== Glycine max LOC100499808 – Uncharacterized protein [C6SWW6] ==

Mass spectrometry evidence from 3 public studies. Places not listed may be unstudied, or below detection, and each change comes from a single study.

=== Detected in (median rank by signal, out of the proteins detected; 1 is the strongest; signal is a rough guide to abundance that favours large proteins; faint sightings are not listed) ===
* root | no. 1700 of 5500 (1 study)
* alternative protein food | no. 1700 of 4300 (1 study)
* leaf | no. 3200 of 7200 (1 study)